BPIFB1 – BPI fold-containing family B member 1, Homo sapiens [Q8TDL5]

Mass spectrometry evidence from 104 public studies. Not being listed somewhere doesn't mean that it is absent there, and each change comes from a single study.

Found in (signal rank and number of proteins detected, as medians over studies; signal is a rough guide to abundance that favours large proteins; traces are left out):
nasal epithelium ALI culture | no. 33 of 4300 (1 study)
sputum | no. 19 of 960 (5 studies, 6 to 23)
honeycomb cyst airway | no. 37 of 3500 (1 study)
bronchoalveolar lavage fluid | no. 29 of 1800 (5 studies, 7 to 72)
nasal epithelium ALI culture (Homo sapiens with Severe acute respiratory syndrome coronavirus 2) | no. 46 of 4300 (1 study)
nasopharyngeal swab (Homo sapiens with Severe acute respiratory syndrome coronavirus 2) | no. 12 of 100 (1 study)
olfactory mucosa | no. 69 of 3300 (1 study)
air-liquid interface bronchial epithelial cultures (Homo sapiens with Rhinovirus C) | no. 54 of 1900 (1 study)
upper respiratory tract swabs (Homo sapiens with Severe acute respiratory syndrome coronavirus 2) | no. 44 of 1200 (1 study)
nasal mucosa | no. 68 of 2400 (2 studies, 22 to 110)
nasal secretions | no. 52 of 1400 (1 study)
uterine fluid | no. 71 of 2400 (1 study)
saliva (microbial community with Homo sapiens) | no. 92 of 1100 (1 study)
saliva | no. 120 of 520 (15 studies, middle half 70 to 160)
bronchoalveolar lavage fluid (Homo sapiens with Severe acute respiratory syndrome coronavirus 2) | no. 160 of 720 (1 study)
gastric tumor stroma | no. 280 of 1500 (1 study)
bronchial epithelial cells | no. 520 of 3700 (1 study)
cervix | no. 180 of 460 (1 study)
blood serum | no. 320 of 1300 (1 study)
small airway | no. 450 of 2600 (1 study)
amniotic fluid | no. 430 of 1700 (2 studies, 250 to 600)
interventricular septum | no. 930 of 5400 (1 study)
red blood cells | no. 280 of 460 (1 study)
esophagus | no. 930 of 4600 (4 studies, 200 to 2700)
MDA-MB-415 cells | no. 950 of 4000 (1 study)
blood plasma | no. 500 of 840 (7 studies, 220 to 660)
lung tumor | no. 1200 of 4700 (3 studies, 180 to 1600)
pancreatic stroma | no. 1400 of 5300 (1 study)
urine | no. 910 of 2000 (3 studies, 370 to 940)
lung | no. 1500 of 4400 (6 studies, 430 to 3200)
epithelium overlying fibroblastic foci | no. 1200 of 2500 (1 study)
skeletal muscle fibers | no. 1200 of 2200 (1 study)
exocrine pancreas parenchyma | no. 2100 of 5900 (1 study)
dental plaque (microbial community with Homo sapiens) | no. 1600 of 2500 (1 study)
gingival crevicular fluid (Homo sapiens with microbial community) | no. 1700 of 2500 (1 study)
colon organoids | no. 2900 of 6800 (1 study)
soleus muscle | no. 2700 of 4700 (2 studies, 2000 to 3300)
Burkitt lymphoma tumor | no. 3100 of 4900 (1 study)
head and neck squamous cell carcinoma tumor | no. 4800 of 9200 (1 study)
QBI-293 cells | no. 4200 of 7000 (1 study)
transplanted colon organoids | no. 4200 of 6700 (1 study)
MFM223 and MDA-MB-231 cells | no. 4400 of 6900 (1 study)
iPSC-derived astrocytes (Homo sapiens with JC polyomavirus) | no. 4800 of 7600 (1 study)
pancreatic tumor | no. 5500 of 8200 (2 studies, 5100 to 5900)

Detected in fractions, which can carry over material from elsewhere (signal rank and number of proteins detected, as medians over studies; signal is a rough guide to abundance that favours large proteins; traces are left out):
bronchial epithelial cells, mucus | no. 3 of 4000 (1 study)
nasal epithelial cells, mucus | no. 6 of 4000 (1 study)
bronchial epithelial cells, apical secretome | no. 3 of 500 (1 study)
saliva, extracellular vesicles | no. 23 of 900 (2 studies, 17 to 29)
3D airway model, culture medium | no. 11 of 61 (1 study)
bronchoalveolar lavage fluid, depleted of abundant proteins | no. 56 of 1200 (2 studies, 51 to 60)
salivary pellicle, 3-min pellicle | no. 43 of 350 (1 study)
salivary pellicle, pellicle | no. 62 of 430 (1 study)
blood plasma, depleted of abundant proteins | no. 240 of 1600 (4 studies, 130 to 400)
amniotic fluid, extracellular vesicles | no. 560 of 3400 (3 studies, 23 to 1000)

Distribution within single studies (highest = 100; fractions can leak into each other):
HCC1419 cells 100, BT-20 cells 8, HCC38 cells 6, MCF7 cells 6, down to T47D cells 5
SUM185PE cells 100, HCC1937 cells 39, MDA-MB-231 cells 36, MDA-MB-468 cells 33, down to HCC1599 cells 22

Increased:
about 31-33 weeks vs about 20 weeks of gestation — albumin-depleted amniotic fluid from pregnant women — 2.1-fold (n=7)
about 31-33 weeks vs about 26 weeks of gestation — albumin-depleted amniotic fluid from pregnant women — 1.5-fold (n=7)
term vs second trimester gestation — extracellular vesicles isolated from human amniotic fluid — 130-fold (n=6)
3 months after liposomal amphotericin B treatment vs active disease before treatment — plasma-derived extracellular vesicles from patients with visceral leishmaniasis — 3.8-fold (n=3, technical repeats)
COPD patients vs healthy controls — extracellular vesicles isolated by size-exclusion chromatography from bronchoalveolar lavage fluid of adults — 4.1-fold (n=11)
neoplastic parenchyma vs histologically healthy acinar parenchyma — microdissected parenchymal regions of pancreas from pancreatic ductal adenocarcinoma patients — 2.9-fold (n=9)
idiopathic pulmonary fibrosis vs non-ILD control — insoluble ECM fraction of human lung tissue — 510-fold (n=5)
idiopathic pulmonary fibrosis vs non-ILD control — soluble protein fraction of human lung tissue — 69-fold (n=5)
fibrotic uninvolved airways vs non-fibrotic control airways — airway cells laser-microdissected from human lung tissue sections — 3.6-fold (n=6)
fibrotic honeycomb airways vs non-fibrotic control airways — airway cells laser-microdissected from human lung tissue sections — 61-fold (n=6)
fibrotic honeycomb airways vs fibrotic uninvolved airways — airway cells laser-microdissected from human lung tissue sections — 18-fold (n=10)
blood frozen at -80 °C for 21 days vs fresh, extruded vesicles — erythrocyte membrane vesicles extruded from ghosts of human donor erythrocytes — quantified only in EMVs, frozen (n=3)
6 months after non-surgical periodontal treatment vs before treatment — saliva of adults with stage III grade C periodontitis — 2.9-fold (n=10)
primary ciliary dyskinesia vs cystic fibrosis before therapy — sputum of adults and adolescents — 3.5-fold (n=29)
primary ciliary dyskinesia vs cystic fibrosis on elexacaftor/tezacaftor/ivacaftor therapy — sputum of adults and adolescents — 2.8-fold (n=29)

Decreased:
0.22 um filtration vs non-processed — stimulated whole saliva pooled from healthy adult volunteers — 2-fold (n=3)
postoperative leakage vs no leakage, day 3 after surgery — postoperative abdominal drain fluid from patients after pancreatic surgery — 2.1-fold (n=14)